## PF3D7_1102500, Plasmodium RESA N-terminal domain-containing protein, Plasmodium falciparum [Q8IIX5]

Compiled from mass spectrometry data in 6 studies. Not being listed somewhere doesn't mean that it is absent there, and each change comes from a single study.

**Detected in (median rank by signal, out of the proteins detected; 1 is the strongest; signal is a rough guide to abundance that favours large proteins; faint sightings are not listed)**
gametocytes	#57 of 4300 (1 study)
cultured cells	#430 of 3800 (2 studies, 360 to 500)
cultured cells (Plasmodium falciparum with Homo sapiens)	#970 of 2500 (1 study)
stage V gametocytes	#980 of 2300 (1 study)
asexual blood stage (Plasmodium falciparum with Homo sapiens)	#1800 of 5900 (1 study)

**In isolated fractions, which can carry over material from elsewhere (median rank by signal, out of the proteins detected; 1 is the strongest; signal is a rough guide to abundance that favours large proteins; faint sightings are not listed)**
gametocytes, 45-60% sucrose fraction	#440 of 1700 (1 study)

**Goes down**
DPL deletion vs wild type, day 6 [Plasmodium falciparum IGP2 gametocytes in cultured human red blood cells]: 1.5-fold (n=4)